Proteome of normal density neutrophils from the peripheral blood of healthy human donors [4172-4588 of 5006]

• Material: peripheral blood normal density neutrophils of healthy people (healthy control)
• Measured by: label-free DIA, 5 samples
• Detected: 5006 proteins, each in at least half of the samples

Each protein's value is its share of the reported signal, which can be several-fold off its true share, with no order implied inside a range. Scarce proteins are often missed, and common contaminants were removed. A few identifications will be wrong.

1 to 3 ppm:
gene	accession
A2M	P01023
AATK	Q6ZMQ8
ABHD17A	Q96GS6
ABTB1	Q969K4
ACBD5	Q5T8D3
ACP6	Q9NPH0
ACSF2	Q96CM8
ACTR5	Q9H9F9
AFF1	P51825
AFTPH	Q6ULP2
AKAP17A	Q02040
ALDH1A1	P00352
ALPK1	Q96QP1
AMT	P48728
ANAPC1	Q9H1A4
ANK2	Q01484
ANKMY2	Q8IV38
AP4B1	Q9Y6B7
AP4E1	Q9UPM8
AP5B1	Q2VPB7
AP5S1	Q9NUS5
APOA4	P06727
APOBEC3C	Q9NRW3
APTX	Q7Z2E3
ARAP2	Q8WZ64
ARFGAP3	Q9NP61
ARHGAP24	Q8N264
ARHGAP35	Q9NRY4
ARID3B	Q8IVW6
ARID4B	Q4LE39
ARK2N	Q96B23
ARL15	Q9NXU5
ARMC1	Q9NVT9
ARMC10	Q8N2F6
ARSD	P51689
ASF1A	Q9Y294
ATG16L2	Q8NAA4
ATG9A	Q7Z3C6
AUH	Q13825
B3GAT3	O94766
BAG4	O95429
BAK1	Q16611
BCAT1	P54687
BLOC1S3	Q6QNY0
BRIX1	Q8TDN6
BSPRY	Q5W0U4
C11orf98	E9PRG8
C2orf49	Q9BVC5
C6orf120	Q7Z4R8
CCDC12	Q8WUD4
CCDC124	Q96CT7
CCDC69	A6NI79
CCNDBP1	O95273
CD163	Q86VB7
CDC123	O75794
CDC16	Q13042
CDC42SE1	Q9NRR8
CDK7	P50613
CDK9	P50750
CEACAM21	Q3KPI0
CENPV	Q7Z7K6
CEP120	Q8N960
CEP128	Q6ZU80
CERS2	Q96G23
CES1P1	Q9UKY3
CFLAR	O15519
CHLSN	Q9BRJ6
CHML	P26374
CHPF2	Q9P2E5
CHURC1	Q8WUH1
CIP2A	Q8TCG1
CISD1	Q9NZ45
CLIC6/CLIC5	Q96NY7
CLN3	Q13286
CLN5	O75503
CLN6	Q9NWW5
CLPP	Q16740
CLPTM1L	Q96KA5
CMTM6	Q9NX76
CNEP1R1	Q8N9A8
CNNM3	Q8NE01
CNOT6L	Q96LI5
CNPY4	Q8N129
COA6	Q5JTJ3
COG1	Q8WTW3
COG5	Q9UP83
COG7	P83436
COG8	Q96MW5
COQ10B	Q9H8M1
COQ5	Q5HYK3
COQ8A	Q8NI60
COX15	Q7KZN9
CPEB4	Q17RY0
CSTF2	P33240
CTDNEP1	O95476
CTDSPL	O15194
CXCL1	P09341
CYB561A3	Q8NBI2
DCTN5	Q9BTE1
DDX59	Q5T1V6
DENND4C	Q5VZ89
DEPDC5	O75140
DHRSX	Q8N5I4
DHX8	Q14562
DNAJB14	Q8TBM8
DNAJC19	Q96DA6
DSN1	Q9H410
DUS2	Q9NX74
DUSP1	P28562
DYNLT3	P51808
E2F3	O00716
EBNA1BP2	Q99848
EIF1AD	Q8N9N8
EIF2B2	P49770
ELOVL1	Q9BW60
ELP2	Q6IA86
EMC4	Q5J8M3
ERCC2	P18074
ERCC3	P19447
ERI3	O43414
EXOSC1	Q9Y3B2
EXOSC3	Q9NQT5
EXOSC4	Q9NPD3
FAM136A	Q96C01
FAM151B	Q6UXP7
FAM177A1	Q8N128
FAM50A	Q14320
FAM76B	Q5HYJ3
FAS	P25445
FBH1	Q8NFZ0
FGGY	Q96C11
FKBP11	Q9NYL4
FLYWCH2	Q96CP2
FNBP4	Q8N3X1
FOXO3	O43524
FUNDC2	Q9BWH2
GABPB1	Q06547
GALNT10	Q86SR1
GAPT	Q8N292
GFM1	Q96RP9
GFOD1	Q9NXC2
GIGYF1	O75420
GIGYF2	Q6Y7W6
GLT1D1	Q96MS3
GMEB2	Q9UKD1
GNA15	P30679
GNG2	P59768
GNPNAT1	Q96EK6
GOLGA5	Q8TBA6
GOLM2	Q6P4E1
GOPC	Q9HD26
GOSR1	O95249
GTF3C5	Q9Y5Q8
GTPBP2	Q9BX10
H1-1	Q02539
H1-3	P16402
HACE1	Q8IYU2
HAUS5	O94927
HCAR3/HCAR2	P49019
HEATR6	Q6AI08
HLA-DRA	P01903
HLA-DRB1	P01911
HMG20A	Q9NP66
HPF1	Q9NWY4
HSPBP1	Q9NZL4
HTRA3	P83110
IDI1	Q13907
IDS	P22304
IER3IP1	Q9Y5U9
IGFBP7	Q16270
IGKV4-1	P06312
IP6K1	Q92551
IPO13	O94829
IPO8	O15397
ISOC2	Q96AB3
ITGA2B	P08514
ITPA	Q9BY32
KAT7	O95251
KATNA1	O75449
KBTBD2	Q8IY47
KCMF1	Q9P0J7
KCTD10	Q9H3F6
KDM4B	O94953
KDM5A	P29375
KDSR	Q06136
KEAP1	Q14145
KMT2D	O14686
L2HGDH	Q9H9P8
LAMTOR5	O43504
LDAH	Q9H6V9
LRMDA	Q9H2I8
LRP10	Q7Z4F1
LRRC4	Q9HBW1
LYAR	Q9NX58
M6PR	P20645
MAIP1	Q8WWC4
MALT1	Q9UDY8
MARCHF5	Q9NX47
MBLAC2	Q68D91
MCEE	Q96PE7
MCL1	Q07820
MCM3	P25205
MCM7	P33993
MCRIP1	C9JLW8
MEAF6	Q9HAF1
MED1	Q15648
MED16	Q9Y2X0
MED24	O75448
MED8	Q96G25
MEPCE	Q7L2J0
METTL26	Q96S19
METTL3	Q86U44
MGMT	P16455
MIDEAS	Q6PJG2
MINK1	Q8N4C8
MKRN2	Q9H000
MLF2	Q15773
MLST8	Q9BVC4
MNAT1	P51948
MPPE1	Q53F39
MPV17	P39210
MRPL11	Q9Y3B7
MRPL12	P52815
MRPL39	Q9NYK5
MRRF	Q96E11
MSRB2	Q9Y3D2
MT-CO1	P00395
MT-CO3	P00414
MT-ND1	P03886
MT-ND4	P03905
MTCH1	Q9NZJ7
MTF2	Q9Y483
MTIF2	P46199
MTX2	O75431
MYH11	P35749
NAA80	Q93015
NACC1	Q96RE7
NAIP	Q13075
NCAPD2	Q15021
NCBP2	P52298
NCOA2	Q15596
NCOA4	Q13772
NEDD1	Q8NHV4
NFU1	Q9UMS0
NFXL1	Q6ZNB6
NFYA	P23511
NINJ1	Q92982
NNMT	P40261
NOL9	Q5SY16
NR2C2AP	Q86WQ0
NSMAF	Q92636
NSMCE1	Q8WV22
NUDCD3	Q8IVD9
NUP35	Q8NFH5
NXT2/NXT1	Q9NPJ8
OAT	P04181
ODR4	Q5SWX8
ORC2	Q13416
PARG	Q86W56
PAXIP1	Q6ZW49
PDCL	Q13371
PDE4D	Q08499
PDK1	Q15118
PELI2	Q9HAT8
PGS1	Q32NB8
PIGN	O95427
PIK3R6	Q5UE93
PITPNC1	Q9UKF7
PKN2	Q16513
PLCL1	Q15111
PLEKHG3	A1L390
PLEKHM1	Q9Y4G2
PLXDC2	Q6UX71
PMF1	Q6P1K2
PNPT1	Q8TCS8
POM121C	A8CG34
POT1	Q9NUX5
PPIL2	Q13356
PPP1R3B	Q86XI6
PRKCH	P24723
PRPF39	Q86UA1
PRR14	Q9BWN1
PRXL2A	Q9BRX8
PTAR1	Q7Z6K3
PTGR2	Q8N8N7
PTRHD1	Q6GMV3
PUM1	Q14671
PUM2	Q8TB72
PUM3	Q15397
PWWP4	A0A494C071
PXMP2	Q9NR77
RAB2B	Q8WUD1
RAB34	Q9BZG1
RABAC1	Q9UI14
RALGPS2	Q86X27
RBM23	Q86U06
RBM33	Q96EV2
RBM38	Q9H0Z9
RBM42	Q9BTD8
RELCH	Q9P260
RERE	Q9P2R6
RFC1	P35251
RFX1	P22670
RHBDF2	Q6PJF5
RINL	Q6ZS11
RIPOR1	Q6ZS17
RNASE6	Q93091
RNF2	Q99496
RNF24	Q9Y225
RNF41	Q9H4P4
RNGTT	O60942
RPP30	P78346
RPS6KB2	Q9UBS0
RSBN1	Q5VWQ0
RSBN1L	Q6PCB5
RUBCN	Q92622
RUNX3	Q13761
RXRB	P28702
SAT2	Q96F10
SCRN3	Q0VDG4
SDF2	Q99470
SDF4	Q9BRK5
SEC11C	Q9BY50
SENP1	Q9P0U3
SERPING1	P05155
SETX	Q7Z333
SGTB	Q96EQ0
SIRPB2	Q5JXA9
SLAIN2	Q9P270
SLC15A3	Q8IY34
SLC25A46	Q96AG3
SLC25A52/SLC25A51	Q3SY17
SLC2A1	P11166
SLC35A4	L0R6Q1
SLC35B2	Q8TB61
SLC35D1	Q9NTN3
SLC36A1	Q7Z2H8
SLU7	O95391
SMARCC1	Q92922
SMARCD1	Q96GM5
SMG9	Q9H0W8
SNRK	Q9NRH2
SNX14	Q9Y5W7
SNX20	Q7Z614
SPAG7	O75391
SPTBN2	O15020
SRCAP	Q6ZRS2
STAU2	Q9NUL3
STK11	Q15831
STK3	Q13188
STRBP	Q96SI9
STX10	O60499
STX17	P56962
STX18	Q9P2W9
TADA2B	Q86TJ2
TAF4	O00268
TAF6	P49848
TANK	Q92844
TBC1D22B	Q9NU19
TEC	P42680
TEX2	Q8IWB9
THAP11	Q96EK4
THG1L	Q9NWX6
THOC5	Q13769
TIMM17B	O60830
TINF2	Q9BSI4
TLE1/TLE4	Q04724
TMED1	Q13445
TMEM126A	Q9H061
TMEM165	Q9HC07
TMEM209	Q96SK2
TMEM245	Q9H330
TMEM38B	Q9NVV0
TMEM65	Q6PI78
TMEM68	Q96MH6
TMEM97	Q5BJF2
TMF1	P82094
TNFRSF1B	P20333
TNFSF12/TNFSF13	O43508
TOM1L2	Q6ZVM7
TOMM34	Q15785
TOP2A	P11388
TPST2	O60704
TRAF1	Q13077
TSR1	Q2NL82
TTC32	Q5I0X7
TTC38	Q5R3I4
TTC9C	Q8N5M4
TUT4	Q5TAX3
TYROBP	O43914
UBL4A	P11441
UBN1	Q9NPG3
UBTD2	Q8WUN7
UFSP2	Q9NUQ7
UNC119	Q13432
USP10	Q14694
UVRAG	Q9P2Y5
VEGFA	P15692
VEZF1	Q14119
VTI1A	Q96AJ9
WDTC1	Q8N5D0
WNK2	Q9Y3S1
XIAP	P98170
XPC	Q01831
XYLB	O75191
YEATS4	O95619
YIPF3	Q9GZM5
YTHDC1	Q96MU7
YTHDC2	Q9H6S0
ZBTB7B	O15156
ZCCHC17	Q9NP64
ZCCHC8	Q6NZY4
ZDHHC2	Q9UIJ5
ZNF524	Q96C55
ZNF706	Q9Y5V0
ZNF800	Q2TB10
ZSWIM8	A7E2V4